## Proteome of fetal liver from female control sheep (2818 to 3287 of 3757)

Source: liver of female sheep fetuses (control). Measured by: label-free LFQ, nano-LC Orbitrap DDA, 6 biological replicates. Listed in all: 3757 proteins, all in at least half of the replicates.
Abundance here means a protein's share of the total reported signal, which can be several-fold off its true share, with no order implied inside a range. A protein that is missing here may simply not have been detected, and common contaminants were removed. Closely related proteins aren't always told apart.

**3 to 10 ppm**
Polyprotein 1ab (A0A0K1Z5U1) from Porcine reproductive and respiratory syndrome virus; Quinone oxidoreductase-like protein 2 (A6QQF5) from Bos taurus; AP2-associated protein kinase 1 (AAK1) from Bos taurus; ATP binding cassette subfamily B member 11 (ABCB11) from Bos taurus; ATP binding cassette subfamily D member 4 (ABCD4) from Bos taurus; Phosphatidylserine lipase ABHD16A (ABHD16A) from Bos taurus; Abl interactor 1 (ABI1) from Sus scrofa; Acyl-CoA dehydrogenase family member 10 (ACAD10) from Sus scrofa; Arf-GAP with coiled-coil, ANK repeat and PH domain-containing protein 1 (ACAP1) from Bos taurus; Angiotensin-converting enzyme (ACE2) from Ovis aries; Acetyl-coenzyme A synthetase (AceCS2) from Bos taurus.
Uncharacterized protein (ACOT6) from Sus scrofa; Acyl-CoA thioesterase 8 (ACOT8) from Ovis aries; Uncharacterized protein (ACSL1) from Sus scrofa; Acetyl-coenzyme A synthetase (ACSS1) from Ovis aries; Acyl-CoA synthetase short-chain family member 3, mitochondrial (ACSS3) from Bos taurus; Adenylate cyclase 3 (ADCY3) from Sus scrofa; ADH1C protein (ADH1C) from Bos taurus; ADP-ribosylhydrolase ARH3 (ADPRS) from Bos taurus; Afamin (AFM) from Sus scrofa; Amylo-alpha-1, 6-glucosidase, 4-alpha-glucanotransferase (AGL) from Bos taurus; Uncharacterized protein (AHNAK2) from Sus scrofa.
AKT serine/threonine kinase 2 (AKT2) from Equus caballus; CD166 antigen (ALCAM) from Bos taurus; ALG5, dolichyl-phosphate beta-glucosyltransferase (ALG5) from Bos taurus; Anaphase promoting complex subunit 7 (ANAPC7) from Sus scrofa; Amine oxidase (AOC3) from Bos taurus; Amine oxidase (Flavin containing) domain 2 isoform b (Aof2) from Sus scrofa; AP-2 complex subunit alpha (AP2A2) from Sus scrofa; AP-3 complex subunit sigma-1 (AP3S1) from Bos taurus; Amyloid beta (A4) protein-binding, family A, member 3 (APBA3) from Bos taurus; Amyloid beta precursor protein binding family B member 1 interacting protein (APBB1IP) from Bos taurus; ADP-ribosylation factor-like protein 1 (ARL1) from Bos taurus.
Arylsulfatase A (ARSA) from Bos taurus; ARSB protein (ARSB) from Bos taurus; Asporin (ASPN) from Bos taurus; Autophagy related 7 (ATG7) from Ovis aries; Bifunctional purine biosynthesis protein ATIC (ATIC) from Bos taurus; Calcium-transporting ATPase (ATP2B2) from Sus scrofa; Calcium-transporting ATPase (ATP2C1) from Sus scrofa; ATP synthase lipid-binding protein (ATP5G3) from Sus scrofa; ATP synthase, H+ transporting, mitochondrial Fo complex subunit s (factor B) (ATP5S) from Ovis aries; V-type proton ATPase subunit d 1 (ATP6V0D1) from Bos taurus; V-type proton ATPase subunit C 1 (ATP6V1C1) from Bos taurus.
Integrin subunit alphaV (B0FYY6) from Camelus bactrianus; Tapasin (B5A5A9) from Ovis aries; Gamma-butyrobetaine hydroxylase 1 (BBOX1) from Equus caballus; Uncharacterized protein (BCKDHA) from Sus scrofa; Bridging integrator 1 (BIN1) from Bos taurus; Bromodomain-containing protein 4 (BRD4) from Sus scrofa; BRO1 domain and CAAX motif containing (BROX) from Bos taurus; Glycoprotein-N-acetylgalactosamine 3-beta-galactosyltransferase 1 (C1GALT1) from Bos taurus; Complement C1q A chain (C1QA) from Ovis aries; Complement C8 alpha chain (C8A) from Ovis aries; Chromosome 9 open reading frame 64 (C9orf64) from Ovis aries.
Calcium-binding and coiled-coil domain-containing protein 1 (CALCOCO1) from Bos taurus; Carnosine synthase 1 (CARNS1) from Ovis aries; Caveolae associated protein 2 (CAVIN2) from Ovis aries; Oxaloacetate decarboxylase (CBE74_03325) from Corynebacterium ulcerans; Coiled-coil domain containing 12 (CCDC12) from Equus caballus; Coiled-coil domain-containing protein 25 (CCDC25) from Bos taurus; Coiled-coil domain containing 6 (CCDC6) from Equus caballus; Uncharacterized protein (CCNB1) from Ovis aries; CD47 molecule (CD47) from Ovis aries; CD48 molecule (CD48) from Equus caballus; CD58 molecule (CD58) from Ovis aries.
CDC42 binding protein kinase beta (CDC42BPB) from Equus caballus; Cell division cycle 73 (CDC73) from Sus scrofa; Cadherin 17 (CDH17) from Equus caballus; Cyclin-dependent kinase 1 (CDK1) from Bos taurus; CDK3 protein (CDK3) from Bos taurus; Cat eye syndrome chromosome region, candidate 5 isoform 2 (CECR5) from Bos taurus; Complement factor D (CFD) from Bos taurus; Complement factor H (CFH) from Bos taurus; Charged multivesicular body protein 6 (CHMP6) from Bos taurus; Cholinephosphotransferase 1 (CHPT1) from Bos taurus; Anamorsin (CIAPIN1) from Ovis aries.
Creatine kinase B-type (CKB) from Bos taurus; Chloride channel CLIC like 1 (CLCC1) from Ovis aries; Uncharacterized protein (CNOT1) from Bos taurus; Cytochrome c oxidase assembly factor 4 homolog (COA4) from Sus scrofa; Component of oligomeric golgi complex 1 (COG1) from Ovis aries; Collagen type I alpha 1 chain (COL1A1) from Sus scrofa; Collagen type IV alpha 3 binding protein (COL4A3BP) from Ovis aries; COMM domain-containing protein 1 (COMMD1) from Bos taurus; Coenzyme Q8A (COQ8A) from Ovis aries; Heme A synthase COX15 (COX15) from Bos taurus; Copine 2 (CPNE2) from Sus scrofa.
Uncharacterized protein (CPSF2) from Equus caballus; Cleavage and polyadenylation specific factor 3 (CPSF3) from Sus scrofa; Cytokine receptor like factor 3 (CRLF3) from Equus caballus; Cystatin-C (CST3) from Bos taurus; Cleavage stimulation factor subunit 2 (CSTF2) from Bos taurus; Cleavage stimulation factor subunit 2 tau variant (CSTF2T) from Sus scrofa; CSTF3 protein (CSTF3) from Bos taurus; Carboxypeptidase (CTSA) from Ovis aries; Cathepsin L (CTSV) from Capra hircus; Cullin 5 (CUL5) from Bos taurus; C-X-C chemokine receptor type 2 (CXCR2) from Bos indicus.
Cytochrome P450 (CYP1A1) from Sus scrofa; Cytochrome P450 family 2 subfamily E member 1 (CYP2E1) from Ovis aries; D-2-hydroxyglutarate dehydrogenase (D2HGDH) from Ovis aries; Dystroglycan 1 (DAG1) from Bos taurus; Death associated protein 3 (DAP3) from Ovis aries; Decorin (DCN) from Ovis aries; DEAD-box helicase 23 (DDX23) from Equus caballus; DExD-box helicase 39A (DDX39A) from Bos taurus; Trans-1,2-dihydrobenzene-1,2-diol dehydrogenase (DHDH) from Sus scrofa; Dehydrogenase/reductase X-linked (DHRSX) from Ovis aries; DIS3-like exonuclease 2 (DIS3L2) from Bos taurus.
Discs large MAGUK scaffold protein 1 (DLG1) from Ovis aries; DnaJ subfamily B member 12-like protein (DNAJB12) from Capra hircus; DnaJ heat shock protein family (Hsp40) member C12 (DNAJC12) from Ovis aries; Mitochondrial import inner membrane translocase subunit TIM14 (DNAJC19) from Bos taurus; Deoxyribonuclease-2-alpha (DNASE2) from Bos taurus; Double PHD fingers 3 (DPF3) from Equus caballus; DPP7 protein (DPP7) from Bos taurus; Protein dpy-30 homolog (DPY30) from Bos taurus; Desmoglein 2 (DSG2) from Ovis aries; D-aminoacyl-tRNA deacylase (DTD1) from Sus scrofa; Deoxythymidylate kinase (DTYMK) from Sus scrofa.
Dual specificity phosphatase 3 (DUSP3) from Equus caballus; Dynein cytoplasmic 1 light intermediate chain 1 (DYNC1LI1) from Ovis aries; Dynein light chain roadblock-type 1 (DYNLRB1) from Bos taurus; Dynein light chain Tctex-type 1 (DYNLT1) from Bos taurus; Eukaryotic translation elongation factor 1 epsilon 1 (EEF1E1) from Bos taurus; EF-hand calcium binding domain 14 (EFCAB14) from Bos taurus; EF-hand domain-containing protein D2 (EFHD2) from Bos taurus; EH domain binding protein 1 like 1 (EHBP1L1) from Ovis aries; Eukaryotic translation initiation factor 2B subunit epsilon (EIF2B5) from Bos taurus; Ectopic P-granules autophagy protein 5 homolog (EPG5) from Sus scrofa; Epidermal growth factor receptor pathway substrate 15 (EPS15) from Ovis aries.
Epidermal growth factor receptor pathway substrate 15 like 1 (EPS15L1) from Ovis aries; Vomeronasal type-1 receptor (EQUCABV1R921) from Equus caballus; Aminopeptidase (ERAP1) from Ovis aries; Glutamate-rich protein 5 (ERICH5) from Bos taurus; Exocyst complex component 2 (EXOC2) from Ovis aries; Uncharacterized protein (F1S0E9) from Sus scrofa; Uncharacterized protein (F1S390) from Sus scrofa; Coagulation factor IX (F9) from Bos taurus; Adhesion kinase isoform b (FAK) from Capra hircus; Family with sequence similarity 114 member A2 (FAM114A2) from Equus caballus; COX20, cytochrome c oxidase assembly factor (FAM36A) from Bos taurus.
Family with sequence similarity 8 member A1 (FAM8A1) from Bos taurus; Family with sequence similarity 96 member B (FAM96B) from Ovis aries; Family with sequence similarity 98 member B (FAM98B) from Bos taurus; Uncharacterized protein (FCGRT) from Bos taurus; NADPH:adrenodoxin oxidoreductase, mitochondrial (FDXR) from Ovis aries; Factor H (fH) from Ovis aries; Filamin B (FLNB) from Bos taurus; Fibronectin type III domain containing 3B (FNDC3B) from Bos taurus; Fat mass and obesity associated (FTO) from Ovis aries; Fucosidase, alpha-L- 1, tissue (FUCA1) from Ovis aries; Glucose-6-phosphate 1-dehydrogenase (G6PD) from Sus scrofa.
Glucosidase alpha, acid (GAA) from Ovis aries; Growth arrest specific 2 (GAS2) from Sus scrofa; Glutamine amidotransferase-like class 1 domain-containing protein 1 (GATD1) from Bos taurus; Uncharacterized protein (GBA3) from Bos taurus; Rab GDP dissociation inhibitor (GDI2) from Equus caballus; GGA1 protein (GGA1) from Bos taurus; Growth hormone-inducible transmembrane protein-like protein (GHITM) from Equus caballus; GIT ArfGAP 1 (GIT1) from Equus caballus; Glycerol kinase (GK) from Bos taurus; Galactosidase alpha (GLA) from Ovis aries; Golgi glycoprotein 1 (GLG1) from Equus caballus.
Glycolipid transfer protein (GLTP) from Bos taurus; Glycine N-acyltransferase (GLYAT) from Bos taurus; GM2 ganglioside activator (GM2A) from Ovis aries; Guanine nucleotide-binding protein subunit alpha-14 (GNA14) from Bos taurus; Uncharacterized protein (GOLGA2) from Bos taurus; Glycerol-3-phosphate dehydrogenase (GPD1L) from Bos taurus; G-protein coupled receptor family C group 5 member C (GPRC5C) from Bos taurus; G1 to S phase transition 2 (GSPT2) from Sus scrofa; General transcription factor IIF subunit 2 (GTF2F2) from Bos taurus; General transcription factor IIIC subunit 1 (GTF3C1) from Ovis aries; GTP binding protein 1 (GTPBP1) from Ovis aries.
Hexose-6-phosphate dehydrogenase/glucose 1-dehydrogenase (H6PD) from Bos taurus; Hemoglobin subunit beta (HBB) from Equus caballus; Histone deacetylase (HDAC6) from Ovis aries; HEAT repeat containing 6 (HEATR6) from Ovis aries; Huntingtin interacting protein 1 (HIP1) from Bos taurus; Hexokinase 1 (HK1) from Bos taurus; Hexokinase 3 (HK3) from Ovis aries; 3-hydroxy-3-methylglutaryl coenzyme A synthase (HMGCS1) from Equus caballus; Hippocalcin-like protein 1 (HPCAL1) from Ovis aries; Uncharacterized protein (HR) from Sus scrofa; Heparan sulfate 2-O-sulfotransferase 1 (HS2ST1) from Bos taurus.
Uncharacterized protein (HSBP1) from Sus scrofa; Uncharacterized protein (HSPA4) from Bos taurus; Heat shock protein beta-8 (HSPB8) from Bos taurus; Heat shock protein 105 kDa (HSPH1) from Bos taurus; IFI30, lysosomal thiol reductase (IFI30) from Ovis aries; Interferon induced protein with tetratricopeptide repeats 5 (IFIT5) from Equus caballus; Uncharacterized protein (IGBP1) from Ovis aries; Insulin-like growth factor 2 (IGF2) from Ovis aries; IK cytokine, down-regulator of HLA II (IK) from Bos taurus; Integrin-linked kinase-associated serine/threonine phosphatase 2C (ILKAP) from Bos taurus; Importin 4 (IPO4) from Ovis aries.
Importin 9 (IPO9) from Bos taurus; IQ motif containing GTPase activating protein 1 (IQGAP1) from Bos taurus; Integrin subunit alpha 2b (ITGA2B) from Equus caballus; Integrin alpha-5 (ITGA5) from Bos taurus; Inter-alpha-trypsin inhibitor heavy chain 1 (ITIH1) from Ovis aries; Atlastin-2-like protein (K9KDC7) from Equus caballus; Ketohexokinase (KHK) from Ovis aries; Kinesin-like protein (KIFC1) from Ovis aries; Importin subunit alpha (KPNA3) from Sus scrofa; Kynurenine aminotransferase 1 (KYAT1) from Ovis aries; LanC like 2 (LANCL2) from Ovis aries.
Lamin B2 (LMNB2) from Sus scrofa; Lamin B2 (LMNB2) from Ovis aries; Placental and ovary 20alpha hydroxysteroid dehydrogenase protein (LOC100337056) from Bos taurus; Uncharacterized protein (LOC101103862) from Ovis aries; Sulfotransferase (LOC101104832) from Ovis aries; Apoptosis-associated speck-like protein containing a CARD (LOC101105208) from Capra hircus; Uncharacterized protein (LOC101110727) from Ovis aries; Amine oxidase (LOC101113086) from Ovis aries; Uncharacterized protein (LOC101115083) from Ovis aries; Uncharacterized protein (LOC101116548) from Ovis aries; UDP-glucuronosyltransferase (LOC101117764) from Ovis aries.
Uncharacterized protein (LOC101119087) from Ovis aries; Uncharacterized protein (LOC101119384) from Ovis aries; Uncharacterized protein (LOC101119611) from Ovis aries; Uncharacterized protein (LOC101120131) from Ovis aries; Uncharacterized protein (LOC101121298) from Ovis aries; Sulfotransferase (LOC514658) from Bos taurus; Inhibitor of carbonic anhydrase (LOC525947) from Bos taurus; Complement component 4A (LOC617696) from Bos taurus; Uncharacterized protein (LOC618076) from Bos taurus; Lysophosphatidylcholine acyltransferase 3 (LPCAT3) from Sus scrofa; LPS responsive beige-like anchor protein (LRBA) from Ovis aries.
Uncharacterized protein (LRRK1) from Bos taurus; Aminopeptidase (LVRN) from Sus scrofa; MAGE family member D1 (MAGED1) from Ovis aries; alpha-1,2-Mannosidase (MAN1B1) from Bos taurus; Alpha-mannosidase (MAN2A1) from Sus scrofa; Mannosidase alpha class 2C member 1 (MAN2C1) from Ovis aries; Microtubule-associated protein 1S (MAP1S) from Bos taurus; E3 ubiquitin-protein ligase MARCHF5 (MARCHF5) from Bos taurus; Methionyl-tRNA synthetase (MARS) from Ovis aries; Methionine--tRNA ligase, mitochondrial (MARS2) from Bos taurus; Mannan-binding lectin A (MBL-A) from Bos taurus.
Membrane bound O-acyltransferase domain containing 7 (MBOAT7) from Sus scrofa; Malonyl-CoA-acyl carrier protein transacylase (MCAT) from Ovis aries; Methylcrotonoyl-CoA carboxylase 1 (MCCC1) from Bos taurus; DNA helicase (MCM2) from Equus caballus; DNA replication licensing factor MCM3 (MCM3) from Bos taurus; Uncharacterized protein (MCMBP) from Sus scrofa; Mitochondrial calcium uniporter (MCU) from Equus caballus; Mediator of DNA damage checkpoint 1 (MDC1) from Ovis aries; Phosphopantothenoylcysteine decarboxylase (MDS018) from Bos taurus; Malic enzyme (ME1) from Ovis aries; Malic enzyme (ME2) from Sus scrofa.
Mesoderm-specific transcript homolog protein (MEST) from Bos taurus; Microfibril-associated glycoprotein 4 (MFAP4) from Bos taurus; Major facilitator superfamily domain containing 12 (MFSD12) from Bos taurus; MOB family member 4, phocein (MOB4) from Sus scrofa; Uncharacterized protein (MRPS2) from Ovis aries; mRNA turnover protein 4 homolog (MRTO4) from Bos taurus; DNA mismatch repair protein (MSH2) from Equus caballus; NADH-ubiquinone oxidoreductase chain 2 (MT-ND2) from Ovis aries; Metastasis associated 1 family member 2 (MTA2) from Bos taurus; Metadherin (MTDH) from Bos taurus; Methylenetetrahydrofolate reductase (MTHFR) from Sus scrofa.
Mitochondrial translational initiation factor 3 (MTIF3) from Ovis aries; Interferon-induced GTP-binding protein Mx2 (MX2) from Ovis aries; N-alpha-acetyltransferase 50 (NAA50) from Bos taurus; Neuroblastoma amplified sequence (NBAS) from Ovis aries; NADH dehydrogenase [ubiquinone] 1 beta subcomplex subunit 1 (NDUFB1) from Bos taurus; Neudesin (NENF) from Equus caballus; NGFR protein (NGFR) from Bos taurus; NHL repeat containing 2 (NHLRC2) from Ovis aries; Glycylpeptide N-tetradecanoyltransferase 2 (NMT2) from Bos taurus; NPL4 homolog, ubiquitin recognition factor (NPLOC4) from Equus caballus; 5-nucleotidase (NT5C3B) from Bos taurus.
Nudix hydrolase 19 (NUDT19) from Ovis aries; Nucleoporin 210 (NUP210) from Sus scrofa; Uncharacterized protein (NUP62) from Equus caballus; Mimecan (OGN) from Bos taurus; UDP-N-acetylglucosamine--peptide N-acetylglucosaminyltransferase 110 kDa subunit (OGT) from Sus scrofa; Optineurin (OPTN) from Bos taurus; OTU deubiquitinase with linear linkage specificity (OTULIN) from Bos taurus; 3-oxoacyl-[acyl-carrier-protein] synthase, mitochondrial (OXSM) from Bos taurus; 3-phosphoadenosine 5-phosphosulfate synthase 2 (PAPSS2) from Bos taurus; Parvin beta (PARVB) from Ovis aries; Pericentriolar material 1 (PCM1) from Bos taurus.
Phosphodiesterase 12 (PDE12) from Ovis aries; PDZ and LIM domain protein 7 (PDLIM7) from Bos taurus; Uncharacterized protein (PEBP1) from Equus caballus; Penta-EF-hand domain containing 1 (PEF1) from Sus scrofa; Peroxisomal biogenesis factor 11 gamma (PEX11G) from Bos taurus; Peroxisomal targeting signal 1 receptor (PEX5) from Bos taurus; PGM2 protein (PGM2) from Bos taurus; Uncharacterized protein (PGM5) from Sus scrofa; Phosphoinositide-3-kinase adaptor protein 1 (PIK3AP1) from Ovis aries; Phosphatidylinositol 5-phosphate 4-kinase type-2 alpha (PIP4K2A) from Sus scrofa; Uncharacterized protein (PIR) from Bos taurus.
Pyruvate kinase (PKLR) from Equus caballus; PLAG1 like zinc finger 1 (PLAGL1) from Bos taurus; Polo like kinase 4 (PLK4) from Ovis aries; Plexin B2 (PLXNB2) from Ovis aries; Peptidase M20 domain containing 1 (PM20D1) from Ovis aries; Phosphomannomutase 2 (PMM2) from Bos taurus; Peptidase, mitochondrial processing alpha subunit (PMPCA) from Equus caballus; Pyridoxamine 5-phosphate oxidase (PNPO) from Sus scrofa; Protein O-fucosyltransferase 2 (POFUT2) from Bos taurus; DNA-directed RNA polymerases I, II, and III subunit RPABC1 (POLR2E) from Bos taurus; DNA-directed RNA polymerases I, II, and III subunit RPABC3 (POLR2H) from Bos taurus.
Peptidyl-prolyl cis-trans isomerase E (PPIE) from Bos taurus; Serine/threonine-protein phosphatase PP1-gamma catalytic subunit (PPP1CC) from Bos taurus; Serine/threonine-protein phosphatase 2A 56 kDa regulatory subunit epsilon isoform (PPP2R5E) from Bos taurus; Protein phosphatase 4 regulatory subunit 2 (PPP4R2) from Sus scrofa; Polyglutamine-binding protein 1 (PQBP1) from Bos taurus; Prolactin regulatory element binding (PREB) from Bos taurus; Protein kinase C beta type (PRKCB) from Bos taurus; U4/U6 small nuclear ribonucleoprotein Prp3 (PRPF3) from Bos taurus; Pre-mRNA processing factor 4 (PRPF4) from Sus scrofa; Uncharacterized protein (PRRC2A) from Bos taurus; Prune exopolyphosphatase 1 (PRUNE1) from Ovis aries.
Prune homolog 2 (PRUNE2) from Equus caballus; Proteasome subunit beta type (PSMB10) from Sus scrofa; Proteasome subunit beta type (PSMB10) from Ovis aries; Proteasome assembly chaperone 1 (PSMG1) from Bos taurus; Small ribosomal subunit protein mS39 (PTCD3) from Bos taurus; Prostaglandin F2 receptor inhibitor (PTGFRN) from Ovis aries; Tyrosine-protein phosphatase non-receptor type (PTPN1) from Bos taurus; Tyrosine-protein phosphatase non-receptor type (PTPN2) from Ovis aries; Protein tyrosine phosphatase, non-receptor type 23 (PTPN23) from Bos taurus; Putative peptidyl-tRNA hydrolase PTRHD1 (PTRHD1) from Bos taurus; Pseudouridine 5-phosphatase (PUDP) from Sus scrofa.
tRNA pseudouridine synthase (PUS1) from Equus caballus; Peroxisomal membrane protein 2 (PXMP2) from Bos taurus; Glycogen phosphorylase, brain form (PYGB) from Bos taurus; PYM homolog 1, exon junction complex associated factor (PYM1) from Ovis aries; Antithrombin III (Q7M364) from Sus scrofa; Ras-related protein Rab-11B (RAB11B) from Bos taurus; RAB32, member RAS oncogene family (RAB32) from Bos taurus; Geranylgeranyl transferase type-2 subunit alpha (RABGGTA) from Bos taurus; Ras-related C3 botulinum toxin substrate 2 (RAC2) from Bos taurus; RAD54 like 2 (S. cerevisiae) (RAD54L2) from Sus scrofa; Rap1 GTPase-GDP dissociation stimulator 1 (RAP1GDS1) from Bos taurus.
Arginyl-tRNA synthetase (RARS) from Ovis aries; Ribonucleoprotein, PTB binding 1 (RAVER1) from Equus caballus; RNA binding motif protein 10 (RBM10) from Ovis aries; RNA binding motif protein 45 (RBM45) from Bos taurus; Retinol binding protein 5 (RBP5) from Ovis aries; Uncharacterized protein (RDH11) from Ovis aries; Retinol dehydrogenase 16 (all-trans) (RDH16) from Ovis aries; Ras homolog family member G (RHOG) from Bos taurus; Ras and Rab interactor 3 (RIN3) from Ovis aries; Uncharacterized protein (RMDN1) from Bos taurus; Required for meiotic nuclear division 1 homolog (RMND1) from Ovis aries.
Replication protein A3 (RPA3) from Ovis aries; Ras-related GTP-binding protein A (RRAGA) from Bos taurus; Ras related GTP binding C (RRAGC) from Sus scrofa; Phosphatidylinositol-3-phosphatase SAC1 (SACM1L) from Bos taurus; Scaffold attachment factor B2 (SAFB2) from Ovis aries; Serine--tRNA ligase, mitochondrial (SARS2) from Bos taurus; Secretory carrier-associated membrane protein (SCAMP2) from Bos taurus; Uncharacterized protein (SCARB2) from Ovis aries; Sec1 family domain containing 2 (SCFD2) from Bos taurus; SCY1 like pseudokinase 2 (SCYL2) from Sus scrofa; Syndecan binding protein (SDCBP) from Bos taurus.
Epimerase family protein SDR39U1 (SDR39U1) from Bos taurus; Septin 6 (SEPT6) from Equus caballus; Serine hydrolase like 2 (SERHL2) from Ovis aries; Alpha-1-antiproteinase (SERPINA1) from Bos taurus; Serpin A3-8 (SERPINA3-8) from Bos taurus; Serpin family B member 11 (gene/pseudogene) (SERPINB11) from Sus scrofa; SERPIND1 protein (SERPIND1) from Bos taurus; Pigment epithelium-derived factor (SERPINF1) from Sus scrofa; Pre-mRNA branch site protein p14-like protein (SF3B6) from Bos taurus; Sideroflexin (SFXN2) from Ovis aries; Sideroflexin (SFXN5) from Ovis aries.
Uncharacterized protein (SGK3) from Ovis aries; SH2 domain containing 4A (SH2D4A) from Bos taurus; Sedoheptulokinase (SHPK) from Equus caballus; Sialic acid binding Ig like lectin 1 (SIGLEC1) from Bos taurus; Monocarboxylate transporter 1 (SLC16A1) from Capra hircus; Solute carrier family 25 member 42 (SLC25A42) from Bos taurus; Zinc transporter SLC39A7 (SLC39A7) from Ovis aries; Solute carrier organic anion transporter family member (SLCO2B1) from Ovis aries; SWI/SNF related, matrix associated, actin dependent regulator of chromatin, subfamily b, member 1 (SMARCB1) from Ovis aries; U2 small nuclear ribonucleoprotein B-like protein (SNRPB2) from Equus caballus; Sorting nexin 12 (SNX12) from Sus scrofa.
Uncharacterized protein (SOCS6) from Equus caballus; SPARC (SPARC) from Bos taurus; SPHK1 interactor, AKAP domain containing (SPHKAP) from Sus scrofa; Signal recognition particle 19 kDa protein (SRP19) from Equus caballus; Serine and arginine rich splicing factor 11 (SRSF11) from Bos taurus; Signal transducer and activator of transcription 5B (STAT5B) from Sus scrofa; Staufen double-stranded RNA binding protein 1 (STAU1) from Sus scrofa; Uncharacterized protein (STIM1) from Sus scrofa; Serine/threonine kinase 24 (STK24) from Sus scrofa; STIP1 homology and U-box containing protein 1 (STUB1) from Sus scrofa; Syntaxin binding protein 3 (STXBP3) from Bos taurus.
Sad1 and UNC84 domain containing 2 (SUN2) from Equus caballus; Sushi domain containing 2 (SUSD2) from Sus scrofa; Synoviolin 1 (SYVN1) from Equus caballus; Phosphatidate cytidylyltransferase, mitochondrial (TAMM41) from Bos taurus; Transport and Golgi organization protein 2 homolog (TANGO2) from Bos taurus; Tubulin-folding cofactor B (TBCB) from Bos taurus; Transcription elongation factor A protein 1-like protein (TCEA1) from Sus scrofa; Telomeric repeat binding factor 2 (TERF2) from Ovis aries; Protein-glutamine gamma-glutamyltransferase 2 (TGM2) from Bos taurus; THUMP domain-containing protein 1 (THUMPD1) from Bos taurus; Tubulointerstitial nephritis antigen like 1 (TINAGL1) from Bos taurus.
Bax inhibitor 1 (TMBIM6) from Bos taurus; Protein kish-A (TMEM167A) from Bos taurus; Transmembrane protein 214 (TMEM214) from Bos taurus; Transmembrane protein 248 (TMEM248) from Bos taurus; Transmembrane protein 63B (TMEM63B) from Ovis aries; Sigma intracellular receptor 2 (TMEM97) from Bos taurus; Thioredoxin-related transmembrane protein 2 (TMX2) from Bos taurus; Trinucleotide repeat containing 6B (TNRC6B) from Ovis aries; Toll-interacting protein (TOLLIP) from Bos taurus; Target of myb1 (TOM1) from Bos taurus; Torsin 1A interacting protein 2 (TOR1AIP2) from Ovis aries.
Triggering receptor expressed on myeloid cells like 1 (TREML1) from Ovis aries; Tripartite motif containing 28 (TRIM28) from Bos taurus; Pachytene checkpoint protein 2 homolog (TRIP13) from Sus scrofa; Uncharacterized protein (TSTD1) from Ovis aries; Alpha-tocopherol transfer protein (TTPA) from Ovis aries; UDP-N-acetylglucosamine pyrophosphorylase 1 like 1 (UAP1L1) from Bos taurus; Ubiquitin-like modifier-activating enzyme 3 (UBA3) from Bos taurus; UBA domain containing 1 (UBAC1) from Bos taurus; Ubiquitin-conjugating enzyme E2 C (UBE2C) from Bos taurus; Ubiquitin conjugating enzyme E2 L6 (UBE2L6) from Ovis aries; Ubiquitin-conjugating enzyme E2 S (UBE2S) from Bos taurus.
Uncharacterized protein (UBL4A) from Bos taurus; UBX domain-containing protein 1 (UBXN1) from Bos taurus; UBX domain protein 4 (UBXN4) from Sus scrofa; Ubiquitin carboxyl-terminal hydrolase isozyme L5 (UCHL5) from Bos taurus; UFM1 specific peptidase 2 (UFSP2) from Ovis aries; UDP glucuronosyltransferase family 2 member A3 (UGT2A3) from Ovis aries; General vesicular transport factor p115 (USO1) from Bos taurus; Ubiquitin specific peptidase 39 (USP39) from Equus caballus; Ubiquitin specific peptidase 47 (USP47) from Ovis aries; Ubiquitin specific peptidase 7 (USP7) from Equus caballus; Putative phosphate carrier protein mitochondrial sus scrofa solute carrier family 25 member 3 (V5H5D0) from Ixodes ricinus.
Vac14, PIKFYVE complex component (VAC14) from Ovis aries; Vitamin K epoxide reductase complex subunit 1 (VKORC1) from Bos taurus; Outer capsid protein (VP5) from African horse sickness virus 9; Uncharacterized protein (VPS4A) from Bos taurus; Vaccinia related kinase 1 (VRK1) from Ovis aries; von Willebrand factor A domain containing 8 (VWA8) from Ovis aries; Uncharacterized protein (W5NR80) from Ovis aries; Uncharacterized protein (W5NTY2) from Ovis aries; Uncharacterized protein (W5NX73) from Ovis aries; Uncharacterized protein (W5NXP3) from Ovis aries; Uncharacterized protein (W5PAT6) from Ovis aries.
Uncharacterized protein (W5PDX5) from Ovis aries; Hypoxanthine phosphoribosyltransferase (W5PJ63) from Ovis aries; Uncharacterized protein (W5PMD2) from Ovis aries; Uncharacterized protein (W5PVG9) from Ovis aries; Uncharacterized protein (W5Q0X5) from Ovis aries; Uncharacterized protein (W5QCI8) from Ovis aries; Actin-binding protein WASF2 (WASF2) from Bos taurus; Ribosome biogenesis protein WDR12 (WDR12) from Bos taurus; WD repeat-containing protein 5 (WDR5) from Bos taurus; Methylosome protein WDR77 (WDR77) from Bos taurus; Xanthine dehydrogenase (XDH) from Ovis aries.
Exportin 4 (XPO4) from Sus scrofa; Exportin for tRNA (XPOT) from Sus scrofa; Uncharacterized protein (XRCC6) from Ovis aries; Tyrosine-protein kinase (YES1) from Bos taurus; Zinc finger CCCH-type containing, antiviral 1 (ZC3HAV1) from Bos taurus; Palmitoyltransferase (ZDHHC17) from Equus caballus; Uncharacterized protein (ZER1) from Sus scrofa; Zinc metallopeptidase STE24 (ZMPSTE24) from Equus caballus.